# CELE_F30H5.3 (BPTI/Kunitz inhibitor domain-containing protein), Caenorhabditis elegans

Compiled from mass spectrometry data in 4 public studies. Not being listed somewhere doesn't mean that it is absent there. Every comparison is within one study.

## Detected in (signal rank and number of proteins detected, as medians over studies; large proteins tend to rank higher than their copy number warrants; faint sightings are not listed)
- young adult: #2100 of 4900 (1 study)

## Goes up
- whole L1 larvae of Caenorhabditis elegans (wild type N2) | UV-B (60 mJ/cm2, 6 h) vs mock treatment | 2x (n=5)
- whole L1 larvae of Caenorhabditis elegans lin-52(n771) mutants | UV-B (60 mJ/cm2, 6 h) vs mock treatment | 2x (n=5)
- whole daf-2(e1370) mutant Caenorhabditis elegans larvae | L3 larvae (exiting dauer) vs dauer larvae | quantified only in L3 larva (n=3)
- insoluble fraction of lysate from non-synchronized hsp-17 deletion Caenorhabditis elegans heated at 37 °C | added Hsp16.2 vs no added chaperone | 1.9x (n=4)

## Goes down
- insoluble fraction of lysate from non-synchronized hsp-17 deletion Caenorhabditis elegans heated at 37 °C | added Sip1 vs no added chaperone | 3.4x (n=4)